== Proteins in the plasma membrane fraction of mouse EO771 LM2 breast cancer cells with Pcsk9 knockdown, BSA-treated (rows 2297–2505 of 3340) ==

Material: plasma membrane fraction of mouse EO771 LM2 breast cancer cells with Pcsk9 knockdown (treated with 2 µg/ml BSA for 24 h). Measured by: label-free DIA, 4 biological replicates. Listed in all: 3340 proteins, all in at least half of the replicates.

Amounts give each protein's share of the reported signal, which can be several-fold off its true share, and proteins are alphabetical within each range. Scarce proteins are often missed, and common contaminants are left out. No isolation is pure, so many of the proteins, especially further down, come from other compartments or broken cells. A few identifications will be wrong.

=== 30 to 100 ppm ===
Gene	Protein	Annotated in
Abcd1	ATP-binding cassette sub-family D member 1	peroxisome and mitochondrion
Acaa2	3-ketoacyl-CoA thiolase, mitochondrial	mitochondrion
Acadl	Long-chain specific acyl-CoA dehydrogenase, mitochondrial	mitochondrion
Acat2	Acetyl-CoA acetyltransferase, cytosolic	cytoplasm and cytosol
Aco1	Cytoplasmic aconitate hydratase	cytoplasm and cytosol
Adcy6	Adenylate cyclase type 6	cell membrane and cell projection
Adh7	All-trans-retinol dehydrogenase [NAD(+)] ADH7	cytoplasm
Agap3	Arf-GAP with GTPase, ANK repeat and PH domain-containing protein 3	cytoplasm
Agpat4	1-acyl-sn-glycerol-3-phosphate acyltransferase delta	endoplasmic reticulum
Akap8	A-kinase anchor protein 8	nucleus and nucleolus
Araf	Serine/threonine-protein kinase A-Raf	
Arfgap1	ADP-ribosylation factor GTPase-activating protein 1	cytoplasm and Golgi
Arhgap30	Rho GTPase-activating protein 30	cytoplasmic vesicle
Arhgap9	ArhGAP9	
Arhgef11	Rho guanine nucleotide exchange factor (GEF) 11	
Arl1	ADP-ribosylation factor-like protein 1	Golgi and membrane
Arl2	ADP-ribosylation factor-like protein 2	mitochondrion and cytoplasm
Atad1	Outer mitochondrial transmembrane helix translocase	mitochondrion and peroxisome
Atg3	Ubiquitin-like-conjugating enzyme ATG3	cytoplasm
Atp6v1d	V-type proton ATPase subunit D	membrane and cytoplasmic vesicle
Bnip1	Vesicle transport protein SEC20	endoplasmic reticulum and mitochondrion
Bola2	BolA-like protein 2	cytoplasm and nucleus
Brca2	Breast cancer type 2 susceptibility protein homolog	nucleus and cytoplasm
Bri3	Membrane protein BRI3	lysosome and cytoplasm
Cab39	Calcium-binding protein 39	cytoplasm
Casp8	Caspase-8	cytoplasm and nucleus
Cast	Calpastatin	
Ccs	Copper chaperone for superoxide dismutase	cytoplasm
Cdc123	Translation initiation factor eIF2 assembly protein	cytoplasm
Cdk7	Cyclin-dependent kinase 7	nucleus and cytoplasm
Cisd1	CDGSH iron-sulfur domain-containing protein 1	mitochondrion
Clasp2	CLIP-associating protein 2	cytoplasm and cytoskeleton
Clip1	CAP-Gly domain-containing linker protein 1	cytoplasm and cytoskeleton
Clmp	CXADR-like membrane protein	cell junction and tight junction
Cmtm6	CKLF-like MARVEL transmembrane domain-containing protein 6	cell membrane and early endosome membrane
Cnot2	CCR4-NOT transcription complex subunit 2	cytoplasm and nucleus
Cnpy3	Protein canopy homolog 3	endoplasmic reticulum
Cnpy4	Protein canopy homolog 4	secreted
Copg2	Coatomer subunit gamma-2	cytoplasm and cytosol
Cops7b	COP9 signalosome complex subunit 7b	cytoplasm and nucleus
Copz1	Coatomer subunit zeta-1	cytoplasm and Golgi
Creld2	Protein disulfide isomerase Creld2	endoplasmic reticulum
Crkl	Crk-like protein	
Csk	Tyrosine-protein kinase CSK	cytoplasm and cell membrane
Csrp2	Cysteine and glycine-rich protein 2	nucleus
Ctu2	Cytoplasmic tRNA 2-thiolation protein 2	cytoplasm
Cyb5r1	NADH-cytochrome b5 reductase 1	membrane
Cycs	Cytochrome c, somatic	mitochondrion
Cyth2	Cytohesin-2	cell membrane and cytoplasm
Dapk3	Death-associated protein kinase 3	nucleus and pml body
Dcaf7	DDB1- and CUL4-associated factor 7	cytoplasm and nucleus
Dcbld1	Discoidin, CUB and LCCL domain-containing protein 1	membrane
Dctd	Deoxycytidylate deaminase	
Dctn5	Dynactin subunit 5	cytoplasm and cytoskeleton
Ddhd2	Triacylglycerol hydrolase DDHD2	cytoplasm and cytosol
Ddr1	Epithelial discoidin domain-containing receptor 1	cell membrane
Ddx17	Probable ATP-dependent RNA helicase DDX17	nucleus and nucleolus
Ddx47	Probable ATP-dependent RNA helicase DDX47	nucleus and nucleolus
Dera	Deoxyribose-phosphate aldolase	cytoplasm and cytoplasmic granule
Dhfr	Dihydrofolate reductase	mitochondrion and cytoplasm
Dhx29	ATP-dependent RNA helicase DHX29	cytoplasm
Dip2b	Disco-interacting protein 2 homolog B	cell projection and dendrite
Dlat	Dihydrolipoyllysine-residue acetyltransferase component of pyruvate dehydrogenase complex, mitochondrial	mitochondrion
Dlgap4	Disks large-associated protein 4	membrane
Dtx2	Probable E3 ubiquitin-protein ligase DTX2	cytoplasm and nucleus
Edc3	Enhancer of mRNA-decapping protein 3	cytoplasm and p-body
Eea1	Early endosome antigen 1	cytoplasm and early endosome membrane
Eif2b4	Translation initiation factor eIF2B subunit delta	cytoplasm and cytosol
Exoc2	Exocyst complex component 2	midbody and midbody ring
Exosc1	Exosome complex component CSL4	nucleus and nucleolus
Exosc3	Exosome complex component RRP40	cytoplasm and nucleus
Exosc4	Exosome complex component RRP41	cytoplasm and nucleus
Exosc6	Exosome complex component MTR3	cytoplasm and nucleus
Fam177a1	Protein FAM177A1	
Fndc3a	Fibronectin type-III domain-containing protein 3A	Golgi
Gatad2b	Transcriptional repressor p66-beta	nucleus and chromosome
Gga3	ADP-ribosylation factor-binding protein GGA3	Golgi and endosome membrane
Gnl1	Guanine nucleotide-binding protein-like 1	
Gnl3	Guanine nucleotide-binding protein-like 3	nucleus and nucleolus
Gosr1	Golgi SNAP receptor complex member 1	Golgi
Grpel1	GrpE protein homolog 1, mitochondrial	mitochondrion
Gsk3b	Glycogen synthase kinase-3 beta	cytoplasm and nucleus
Gstm2	Glutathione S-transferase Mu 2	cytoplasm
Gys1	Glycogen [starch] synthase, muscle	
Heg1	Protein HEG homolog 1	cell membrane and cell junction
Hprt1	Hypoxanthine-guanine phosphoribosyltransferase	cytoplasm
Hs1bp3	HCLS1-binding protein 3	
Hspa13	Heat shock 70 kDa protein 13	microsome and endoplasmic reticulum
Hypk	Huntingtin-interacting protein K	nucleus and cytoplasm
Idi1	Isopentenyl-diphosphate Delta-isomerase 1	peroxisome
Ikbip	Inhibitor of nuclear factor kappa-B kinase-interacting protein	endoplasmic reticulum
Impa1	Inositol-1-monophosphatase	
Iqsec1	IQ motif and SEC7 domain-containing protein 1	cytoplasm and nucleus
Kcmf1	E3 ubiquitin-protein ligase KCMF1	cytoplasm and late endosome
Kdsr	3-ketodihydrosphingosine reductase	endoplasmic reticulum
Kpna3	Importin subunit alpha-4	cytoplasm and nucleus
Kti12	Protein KTI12 homolog	
L2hgdh	L-2-hydroxyglutarate dehydrogenase, mitochondrial	mitochondrion
Lclat1	Lysocardiolipin acyltransferase 1	endoplasmic reticulum
Letm1	Mitochondrial proton/calcium exchanger protein	mitochondrion
Lrpap1	Alpha-2-macroglobulin receptor-associated protein	rough endoplasmic reticulum lumen and endoplasmic reticulum
Lsm12	Protein LSM12	cytoplasm
Lsm2	U6 snRNA-associated Sm-like protein LSm2	nucleus
Ltbr	Tumor necrosis factor receptor superfamily member 3	membrane
Ltv1	Protein LTV1 homolog	
Mapk12	Mitogen-activated protein kinase 12	cytoplasm and nucleus
Mcfd2	Multiple coagulation factor deficiency protein 2 homolog	endoplasmic reticulum and Golgi
Mlf2	Myeloid leukemia factor 2	cytoplasm and nucleus
Mrto4	mRNA turnover protein 4 homolog	nucleus and nucleolus
Mycbp2	E3 ubiquitin-protein ligase MYCBP2	nucleus and cell projection
Ncoa4	Nuclear receptor coactivator 4	cytoplasmic vesicle and autophagosome
Ndrg2	Protein NDRG2	cytoplasm and perinuclear region
Ndufs1	NADH-ubiquinone oxidoreductase 75 kDa subunit, mitochondrial	mitochondrion
Nip7	60S ribosome subunit biogenesis protein NIP7 homolog	nucleus and nucleolus
Nle1	Notchless protein homolog 1	nucleus and nucleolus
Nmd3	60S ribosomal export protein NMD3	cytoplasm and nucleus
Nqo2	Ribosyldihydronicotinamide dehydrogenase [quinone]	cytoplasm
Nudt4	Diphosphoinositol polyphosphate phosphohydrolase 2	cytoplasm
Nup43	Nucleoporin Nup43	chromosome and centromere
Nvl	Nuclear valosin-containing protein-like	nucleus and nucleolus
Nxf1	Nuclear RNA export factor 1	nucleus and nucleoplasm
Ocln	Occludin	cell membrane and cell junction
Ogdh	2-oxoglutarate dehydrogenase complex component E1	mitochondrion and nucleus
Ogfr	Opioid growth factor receptor	cytoplasm and nucleus
Paat	ATPase PAAT	cytoplasm and mitochondrion
Pals1	Protein PALS1	Golgi and cell membrane
Parp12	Protein mono-ADP-ribosyltransferase PARP12	nucleus and Golgi
Peak1	Inactive tyrosine-protein kinase PEAK1	cytoplasm and cytoskeleton
Pepd	Xaa-Pro dipeptidase	
Pgs1	CDP-diacylglycerol--glycerol-3-phosphate 3-phosphatidyltransferase, mitochondrial	mitochondrion
Pigk	GPI-anchor transamidase	endoplasmic reticulum
Pitrm1	Presequence protease, mitochondrial	mitochondrion
Plekhh3	Pleckstrin homology domain-containing family H member 3	
Plscr1	Phospholipid scramblase 1	cell membrane and nucleus
Pnpt1	Polyribonucleotide nucleotidyltransferase 1, mitochondrial	cytoplasm and mitochondrion
Pola2	DNA polymerase alpha subunit B	nucleus
Pold1	DNA polymerase delta catalytic subunit	nucleus
Poldip3	Polymerase delta-interacting protein 3	nucleus and cytoplasm
Polr1c	DNA-directed RNA polymerases I and III subunit RPAC1	nucleus and cytoplasm
Ppat	Amidophosphoribosyltransferase	
Ppp1r12b	Protein phosphatase 1 regulatory subunit 12B	
Ppp1r21	Protein phosphatase 1 regulatory subunit 21	early endosome
Prkaca	cAMP-dependent protein kinase catalytic subunit alpha	cytoplasm and cell membrane
Prkd2	Serine/threonine-protein kinase D2	cytoplasm and cell membrane
Psmg1	Proteasome assembly chaperone 1	cytoplasm and endoplasmic reticulum
Ptges2	Prostaglandin E synthase 2	Golgi and nucleus
Ptp4a2	Protein tyrosine phosphatase type IVA 2	cell membrane and early endosome
Pym1	Partner of Y14 and mago	cytoplasm and nucleus
Reep6	Receptor expression-enhancing protein 6	endoplasmic reticulum and cytoplasmic vesicle
Rell1	RELT-like protein 1	cell membrane
Rer1	Protein RER1	Golgi
Rnps1	RNA-binding protein with serine-rich domain 1	nucleus and cytoplasm
RO60	RNA-binding protein Ro60	cytoplasm
Rptor	Regulatory-associated protein of mTOR	cytoplasm and lysosome
S100a16	Protein S100-A16	nucleus and nucleolus
Sart3	Spliceosome associated factor 3, U4/U6 recycling protein	nucleus and nucleoplasm
Scamp2	Secretory carrier-associated membrane protein 2	Golgi and recycling endosome membrane
Scd2	Stearoyl-CoA desaturase 2	endoplasmic reticulum and microsome membrane
Scyl1	N-terminal kinase-like protein	cytoplasm and cytoskeleton
Sestd1	SEC14 domain and spectrin repeat-containing protein 1	
Sfr1	Swi5-dependent recombination DNA repair protein 1 homolog	nucleus
Sh3bgrl2	SH3 domain-binding glutamic acid-rich-like protein 2	nucleus
Sh3pxd2b	SH3 and PX domain-containing protein 2B	cytoplasm and cell projection
Shoc2	Leucine-rich repeat protein SHOC-2	cytoplasm and nucleus
Slc27a4	Long-chain fatty acid transport protein 4	endoplasmic reticulum
Slc39a1	Zinc transporter ZIP1	cell membrane and endoplasmic reticulum
Slfn9	Schlafen family member 9	cytoplasm
Smchd1	Structural maintenance of chromosomes flexible hinge domain-containing protein 1	chromosome
Smtn	Smoothelin	cytoplasm and cytoskeleton
Snx8	Sorting nexin-8	early endosome membrane
Sorbs3	Vinexin	cell junction and focal adhesion
Spag9	C-Jun-amino-terminal kinase-interacting protein 4	cytoplasm and perinuclear region
Specc1l	Cytospin-A	cytoplasm and cytoskeleton
Spred1	Sprouty-related, EVH1 domain-containing protein 1	cell membrane and membrane
Sptlc1	Serine palmitoyltransferase 1	endoplasmic reticulum
Srsf1	Serine/arginine-rich splicing factor 1	cytoplasm and nucleus
Srsf5	Serine/arginine-rich splicing factor 5	nucleus
Stam	Signal transducing adapter molecule 1	cytoplasm and early endosome membrane
Tacc3	Transforming acidic coiled-coil-containing protein 3	cytoplasm and cytoskeleton
Tcerg1	Transcription elongation regulator 1	nucleus
Tcof1	Treacle protein	nucleus and nucleolus
Tecpr1	Tectonin beta-propeller repeat-containing protein 1	cytoplasmic vesicle and autophagosome membrane
Tenm4	Teneurin-4	cell membrane and cell projection
Tjp2	Tight junction protein 2	cell junction and adherens junction
Tmem168	Transmembrane protein 168	nucleus
Tnks1bp1	182 kDa tankyrase-1-binding protein	nucleus and cytoplasm
Tom1l2	TOM1-like protein 2	
Tp53bp2	Apoptosis-stimulating of p53 protein 2	cytoplasm and perinuclear region
Tprn	Taperin	cell projection and stereocilium
Tpx2	Targeting protein for Xklp2	nucleus and cytoplasm
Trnt1	CCA tRNA nucleotidyltransferase 1, mitochondrial	mitochondrion and cytoplasm
Ube2b	Ubiquitin-conjugating enzyme E2 B	cell membrane and nucleus
Ube3c	Ubiquitin-protein ligase E3C	
Ulbp1	UL16-binding protein 1	
Unc119b	Protein unc-119 homolog B	cell projection and cilium
Urm1	Ubiquitin-related modifier 1	cytoplasm
Usp6nl	USP6 N-terminal-like protein	Golgi and cytoplasmic vesicle
Vps13c	Intermembrane lipid transfer protein VPS13C	mitochondrion and lipid droplet
Washc5	WASH complex subunit 5	cytoplasm and cytosol
Wdhd1	WD repeat and HMG-box DNA-binding protein 1	nucleus and nucleoplasm
Wdr12	Ribosome biogenesis protein WDR12	nucleus and nucleolus
Wdr26	WD repeat-containing protein 26	cytoplasm and nucleus
Wdr4	tRNA (guanine-N(7)-)-methyltransferase non-catalytic subunit WDR4	nucleus and chromosome
Wdr62	WD repeat-containing protein 62	nucleus and cytoplasm
Wls	Protein wntless homolog	Golgi and cytoplasmic vesicle membrane
Xpo4	Exportin-4	cytoplasm and nucleus
Zdhhc13	Palmitoyltransferase ZDHHC13	Golgi and cytoplasmic vesicle membrane
Znf207	BUB3-interacting and GLEBS motif-containing protein ZNF207	nucleus and chromosome
Znrd2	Protein ZNRD2	cytoplasm